## glmS (Glutamine--fructose-6-phosphate aminotransferase [isomerizing]) in Zymomonas mobilis

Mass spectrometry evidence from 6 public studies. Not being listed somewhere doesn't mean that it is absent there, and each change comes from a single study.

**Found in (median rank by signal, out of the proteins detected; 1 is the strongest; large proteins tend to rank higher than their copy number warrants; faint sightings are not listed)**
- cultured cells [rank 260 of 1500 (6 studies, 200 to 300)]

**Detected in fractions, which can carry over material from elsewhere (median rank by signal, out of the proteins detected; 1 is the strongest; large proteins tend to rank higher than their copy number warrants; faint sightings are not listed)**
- cultured cells, culture medium [rank 340 of 1200 (1 study)]

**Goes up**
- Zymomonas mobilis ZM4 cultures grown anaerobically; 0.8 M ethanol vs untreated minimal medium: 1.5x (n=3)
- Zymomonas mobilis ZM4 cultures grown anaerobically; 0.1 M isobutanol vs untreated minimal medium: 1.6x (n=4)
- Zymomonas mobilis ZM4 cultures grown anaerobically; 0.15 M isobutanol vs untreated minimal medium: 2.5x (n=4)

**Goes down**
- extracellular fraction (culture supernatant) of Zymomonas mobilis ZM4 expressing Caulobacter crescentus glycosyl hydrolase GH3; sucrose-adapted growth vs glucose growth: 1.7x (n=3)